== Homo sapiens Krueppel-like factor 8 (KLF8) ==

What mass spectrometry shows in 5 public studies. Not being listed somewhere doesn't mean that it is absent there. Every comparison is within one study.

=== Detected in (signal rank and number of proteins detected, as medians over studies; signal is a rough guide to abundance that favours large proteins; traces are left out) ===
T47D cells — #3700 of 6900 (1 study)
BT-549 cells — #3800 of 7000 (1 study)
HEK293 cells — #5100 of 7700 (1 study)

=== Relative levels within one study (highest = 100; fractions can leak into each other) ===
BT-20 cells 100, HCC1143 cells 84, HCC1419 cells 78, T47D cells 77, down to MCF7 cells 35

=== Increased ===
day 4 of differentiation vs day 0 iPSCs [human Ff-I01 iPSCs differentiated into hepatocyte-like cells in 2D culture]: 4.8× (n=2)
day 7 of differentiation vs day 0 iPSCs [human Ff-I01 iPSCs differentiated into hepatocyte-like cells in 2D culture]: 7.2× (n=3)
day 9 of differentiation vs day 0 iPSCs [human Ff-I01 iPSCs differentiated into hepatocyte-like cells in 2D culture]: 5.9× (n=3)
day 11 of differentiation vs day 0 iPSCs [human Ff-I01 iPSCs differentiated into hepatocyte-like cells in 2D culture]: 4.8× (n=3); this study has 2 more such comparisons

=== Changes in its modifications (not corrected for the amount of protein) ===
S48 phosphorylation (O95600): 10% serum (10 min) vs untreated [human BT-474 cells]: 66× lower (n=4)